## Eif2a Eukaryotic translation initiation factor 2A, Mus musculus (entries 1 to 205 of 411)

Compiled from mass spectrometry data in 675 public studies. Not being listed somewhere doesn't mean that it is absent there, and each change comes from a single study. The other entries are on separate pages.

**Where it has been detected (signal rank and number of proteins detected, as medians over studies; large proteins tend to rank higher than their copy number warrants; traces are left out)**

• ML-1 cells  no. 220 of 7000 (1 study)
• KPK cells  no. 270 of 3700 (1 study)
• pluripotent stem cells  no. 480 of 7000 (1 study)
• CGR8 cells  no. 460 of 6000 (1 study)
• reticulocytes  no. 270 of 2000 (1 study)
• B16-F10 cells  no. 530 of 7400 (1 study)
• retinal progenitor cells  no. 470 of 4700 (1 study)
• N9 microglia  no. 560 of 6300 (1 study)
• NSC-34 cells  no. 580 of 6300 (1 study)
• muscle satellite cells  no. 380 of 2700 (1 study)
• B16 cells  no. 560 of 5600 (1 study)
• lymph node T cells  no. 650 of 7000 (1 study)
• KP-1 cells  no. 470 of 3600 (1 study)
• head  no. 610 of 5800 (1 study)
• blood progenitor cells  no. 740 of 8300 (1 study)
• embryonic stem cells  no. 570 of 4900 (26 studies, middle half 420 to 720)
• CT26 cells  no. 390 of 2100 (1 study)
• Pfa1 cells  no. 540 of 4100 (1 study)
• LM3 cells  no. 640 of 5800 (1 study)
• embryo head  no. 740 of 7400 (1 study)
• lung tumor-derived cells  no. 370 of 1800 (1 study)
• gastruloids  no. 620 of 5000 (1 study)
• MEF cells  no. 630 of 5100 (1 study)
• MutuDC cells  no. 710 of 6400 (1 study)
• IMG microglial cells  no. 780 of 7700 (2 studies, 750 to 810)
• Ba/F3 cells  no. 630 of 4900 (3 studies, 630 to 720)
• somites  no. 800 of 7500 (1 study)
• LLC cells  no. 690 of 5500 (1 study)
• posterior presomitic mesoderm  no. 810 of 7400 (1 study)
• activated splenocytes  no. 670 of 5000 (1 study)
• anterior presomitic mesoderm  no. 820 of 7500 (1 study)
• lung adenocarcinoma cells  no. 710 of 5500 (1 study)
• cortical astrocytes  no. 800 of 6500 (1 study)
• preCFU-E bone marrow progenitors  no. 660 of 4400 (1 study)
• BV-2 cells  no. 780 of 6000 (5 studies, 540 to 1200)
• RIL-175 cells  no. 440 of 1900 (1 study)
• pancreas  no. 710 of 4800 (4 studies, 460 to 1200)
• spinal cord neural stem cells  no. 750 of 5400 (1 study)
• embryo  no. 750 of 5400 (2 studies, 530 to 970)
• bone marrow pro/pre-B cells  no. 670 of 4200 (1 study)
• leukemia stem cells  no. 810 of 6100 (2 studies, 600 to 1000)
• mast cells  no. 840 of 6600 (1 study)
• BMA3.1A7 cells  no. 780 of 5500 (1 study)
• CD8+ T cells  no. 860 of 6500 (15 studies, middle half 640 to 1200)
• NIH-3T3 cells  no. 720 of 4600 (8 studies, middle half 580 to 780)
• fibroblasts  no. 860 of 6400 (2 studies, 750 to 960)
• osteoclasts  no. 640 of 3400 (1 study)
• Neuro-2a cells  no. 790 of 5200 (4 studies, 570 to 1400)
• MPC3 cells  no. 560 of 2500 (1 study)
• tenocytes  no. 880 of 6200 (1 study)
• late 2-cell embryo  no. 820 of 5200 (2 studies, 760 to 890)
• pancreatic cancer organoids  no. 820 of 5100 (1 study)
• preMegE bone marrow progenitors  no. 740 of 4200 (1 study)
• lineage-negative bone marrow cells  no. 730 of 4000 (1 study)
• iKras PDAC cells  no. 830 of 5100 (1 study)
• immortalized macrophages  no. 690 of 3400 (2 studies, 680 to 690)
• CLU177 cells  no. 760 of 4100 (1 study)
• cytotoxic T cells  no. 970 of 6600 (5 studies, 830 to 1100)
• neocortex  no. 860 of 5100 (1 study)
• Paneth cells (Mus musculus with Salmonella enterica)  no. 810 of 4600 (1 study)
• immortalized bone marrow-derived macrophages  no. 800 of 4400 (5 studies, 620 to 1100)
• Paneth cells  no. 820 of 4600 (1 study)
• MH22a cells  no. 980 of 6300 (1 study)
• small cell lung cancer cells  no. 940 of 5700 (1 study)
• embryonic fibroblasts  no. 870 of 4800 (26 studies, middle half 700 to 1100)
• cecal submucosal edema  no. 570 of 2100 (1 study)
• late 1-cell embryo  no. 910 of 5200 (2 studies, 800 to 1000)
• cancer-associated fibroblasts  no. 940 of 5500 (1 study)
• activated B cells  no. 1100 of 7800 (2 studies, 840 to 1400)
• lung fibroblasts  no. 1100 of 7100 (1 study)
• blastocyst  no. 820 of 4200 (5 studies, 450 to 1000)
• lens  no. 710 of 3100 (2 studies, 580 to 840)
• adipose tissue  no. 1000 of 6500 (1 study)
• forebrain excitatory neurons  no. 880 of 4700 (1 study)
• Th2 cells  no. 1100 of 7200 (2 studies, 740 to 1500)
• muscle stem cells  no. 1000 of 5900 (2 studies, 990 to 1000)
• intestinal organoids  no. 890 of 4600 (3 studies, 840 to 970)
• pre-B cells  no. 720 of 3000 (2 studies, 450 to 980)
• C2C12 cells  no. 1000 of 6100 (2 studies, 990 to 1100)
• alveolar type 2 cells  no. 810 of 3700 (1 study)
• spinal cord stem cell cultures  no. 940 of 4900 (1 study)
• RAW264.7 cells (Mus musculus with Streptococcus suis)  no. 720 of 2800 (1 study)
• subcutaneous adipose tissue  no. 1100 of 6200 (2 studies, 860 to 1300)
• neuroblastoma tumor  no. 1300 of 8200 (2 studies, 1100 to 1500)
• neural stem cells  no. 890 of 4000 (3 studies, 540 to 1100)
• hematopoietic stem cells  no. 980 of 4900 (2 studies, 580 to 1400)
• nucleus pulposus  no. 920 of 4300 (1 study)
• mIMCD-3 cells  no. 1000 of 5100 (2 studies, 500 to 1500)
• thymus  no. 1300 of 7800 (3 studies, 880 to 1400)
• 8-cell embryo  no. 700 of 2400 (3 studies, 620 to 1200)
• J774A.1 cells  no. 1100 of 5900 (1 study)
• AML cells  no. 1100 of 5600 (1 study)
• CD4+ T cells  no. 1200 of 7100 (7 studies, 800 to 1700)
• MII oocytes  no. 1100 of 5200 (2 studies, 840 to 1300)
• T cells  no. 1000 of 5100 (4 studies, 700 to 1400)
• mini-oocytes  no. 1100 of 6000 (1 study)
• visceral adipose tissue  no. 1200 of 6300 (2 studies, 860 to 1500)
• kidney abscess (Mus musculus with Staphylococcus aureus)  no. 680 of 2100 (1 study)
• Pfa1 embryonic fibroblasts  no. 660 of 1900 (1 study)
• TtT/GF cells  no. 670 of 2000 (1 study)
• lung tumor  no. 1100 of 5000 (2 studies, 860 to 1300)
• neural progenitor cells  no. 1000 of 4600 (2 studies)
• bone marrow monocytes  no. 980 of 4100 (1 study)
• cardiac outflow tract  no. 1200 of 6200 (1 study)
• pericytes  no. 1100 of 5000 (1 study)
• paw skin  no. 1300 of 6900 (2 studies)
• fetal liver HSPCs  no. 950 of 3800 (1 study)
• inhibitory forebrain neurons  no. 950 of 3800 (1 study)
• RAW264.7 cells  no. 1100 of 5300 (3 studies, 1100 to 1200)
• bEnd.3 cells  no. 1100 of 5300 (2 studies, 1000 to 1300)
• kidney medullary cells  no. 1000 of 4200 (1 study)
• ovary  no. 1300 of 6900 (2 studies, 1000 to 1600)
• naive CD8+ T cells  no. 1100 of 4700 (2 studies, 1000 to 1200)
• colon (Mus musculus with Citrobacter rodentium)  no. 1100 of 4700 (1 study)
• spinal cord macrophages  no. 1500 of 8400 (1 study)
• NCU10K cells  no. 980 of 3600 (1 study)
• tail tendon  no. 790 of 2300 (1 study)
• intestinal epithelial cells  no. 1400 of 7300 (1 study)
• embryonic cerebral cortex  no. 1300 of 6200 (2 studies, 1100 to 1400)
• pancreatic epithelial cells  no. 1200 of 5400 (1 study)
• gastric epithelial cells  no. 1100 of 4400 (1 study)
• γδT17 cells  no. 1300 of 6100 (1 study)
• preosteoclasts  no. 1200 of 5600 (1 study)
• colon epithelial cells  no. 1100 of 4700 (5 studies, 570 to 2000)
• intestinal crypts  no. 1100 of 4100 (1 study)
• spermatogonia  no. 1200 of 4600 (1 study)
• induced regulatory T cells  no. 1100 of 3800 (1 study)
• hepatocytes  no. 1200 of 5300 (4 studies, 1100 to 2500)
• podocytes  no. 1300 of 5500 (2 studies, 1000 to 1500)
• E0771 cells  no. 1300 of 6000 (1 study)
• cultured microglia  no. 1500 of 7000 (1 study)
• jejunum  no. 1300 of 5400 (3 studies, 1000 to 3300)
• dorsal root ganglion  no. 1500 of 7900 (3 studies, 1300 to 1800)
• natural killer cells  no. 1200 of 4600 (2 studies, 1100 to 1200)
• spleen  no. 1400 of 6600 (11 studies, middle half 1200 to 1500)
• bone marrow-derived macrophages  no. 1200 of 5100 (11 studies, middle half 1100 to 1400)
• primary myoblasts  no. 1300 of 5000 (2 studies, 1200 to 1300)
• hepatoma cells  no. 1700 of 8600 (1 study)
• T-cell blasts  no. 1100 of 4100 (1 study)
• mammary tumor cells  no. 940 of 2800 (2 studies, 720 to 1200)
• granulosa cells  no. 1000 of 3200 (1 study)
• colon epithelium (Mus musculus with Citrobacter rodentium)  no. 1400 of 6300 (1 study)
• colon crypt stem cells  no. 720 of 1600 (1 study)
• pancreatic islets  no. 1400 of 5900 (5 studies, 1200 to 2400)
• thoracic aorta  no. 1600 of 7900 (1 study)
• small intestine  no. 1400 of 6000 (2 studies, 1100 to 1700)
• small intestine epithelium  no. 1200 of 4200 (2 studies, 880 to 1500)
• morula  no. 910 of 2400 (4 studies, 590 to 1500)
• Th17 cells  no. 1200 of 4600 (2 studies, 730 to 1800)
• stomach  no. 1600 of 7700 (3 studies, 590 to 2100)
• pancreatic cancer cells  no. 1600 of 7100 (1 study)
• liver  no. 1300 of 4800 (86 studies, middle half 1100 to 1500)
• submandibular gland  no. 1200 of 3900 (1 study)
• bone marrow  no. 1300 of 4400 (4 studies, 1100 to 1500)
• skin fibroblasts  no. 1400 of 5400 (1 study)
• cecum  no. 1300 of 4200 (1 study)
• colon absorptive progenitor cells  no. 800 of 1600 (1 study)
• abscess interface (Mus musculus with Staphylococcus aureus)  no. 930 of 2200 (1 study)
• AML12 cells  no. 1300 of 4100 (3 studies, 1300 to 1400)
• right atrium  no. 1500 of 5500 (2 studies, 1200 to 1800)
• liver sinusoidal endothelial cells  no. 1600 of 6500 (1 study)
• left atrium  no. 1500 of 5300 (2 studies, 1400 to 1500)
• alveolar macrophages  no. 1300 of 4000 (1 study)
• cardiac endothelial cells  no. 940 of 2100 (1 study)
• B cells  no. 1600 of 6000 (3 studies, 1000 to 2100)
• C2C12 myoblasts  no. 850 of 1700 (1 study)
• heart left ventricle  no. 1400 of 4600 (4 studies, 900 to 1500)
• diaphragm  no. 1600 of 6100 (1 study)
• cortical thymic epithelial cells  no. 1100 of 2900 (1 study)
• cortical cultures (Mus musculus with Human alphaherpesvirus 1)  no. 1300 of 4100 (1 study)
• naive CD4+ T cells  no. 1300 of 3800 (2 studies)
• colon enterocytes  no. 800 of 1500 (1 study)
• Hoxb8-derived macrophages  no. 1500 of 5100 (2 studies, 1400 to 1600)
• left ventricle  no. 1500 of 4800 (5 studies, 1400 to 1800)
• lacrimal gland  no. 810 of 1500 (1 study)
• cortical neurons (Mus musculus with West Nile virus)  no. 1500 of 4800 (1 study)
• cortical cultures  no. 1100 of 2700 (2 studies, 670 to 1500)
• back skin  no. 1300 of 3600 (1 study)
• calvarial osteoblasts  no. 1500 of 4800 (1 study)
• 4-cell embryo  no. 970 of 2000 (3 studies, 740 to 1300)
• peritoneal macrophages  no. 1800 of 6800 (1 study)
• tibialis anterior muscle  no. 1200 of 3000 (1 study)
• right ventricle  no. 1500 of 4900 (3 studies, 1500 to 1800)
• colon secretory progenitor cells  no. 740 of 1100 (1 study)
• large intestine  no. 1900 of 7300 (1 study)
• colonic mucus  no. 850 of 1500 (1 study)
• glomeruli  no. 2200 of 9700 (1 study)
• oocytes  no. 1300 of 3700 (3 studies, 630 to 1900)
• epididymal white adipose tissue  no. 1600 of 5500 (4 studies, 880 to 2500)
• lens fiber cells  no. 1100 of 2300 (1 study)
• sublingual gland  no. 1400 of 3900 (1 study)
• microglia  no. 1700 of 6000 (9 studies, middle half 1400 to 1900)
• primary hepatocytes  no. 1600 of 4900 (2 studies, 1400 to 1700)
• Hoxb8 progenitor cells  no. 1500 of 4800 (1 study)
• kidney  no. 1700 of 5800 (20 studies, middle half 1400 to 2000)
• ileum  no. 1800 of 6100 (1 study)
• hepatocellular carcinoma tumor  no. 750 of 1100 (1 study)
• brown adipose tissue  no. 1500 of 4700 (8 studies, middle half 1300 to 1800)
• gonadal white adipocytes  no. 2000 of 7600 (1 study)
• Hepa 1-6 cells  no. 1800 of 6100 (2 studies, 1500 to 2000)
• reprogrammed hepatocytes  no. 1400 of 3800 (1 study)
• spleen B cells  no. 1800 of 5900 (2 studies)
• kidney cortex  no. 960 of 1800 (1 study)
• bone marrow-derived dendritic cells (Mus musculus with Murine coronavirus)  no. 1200 of 2600 (1 study)
• forebrain  no. 2000 of 7600 (1 study)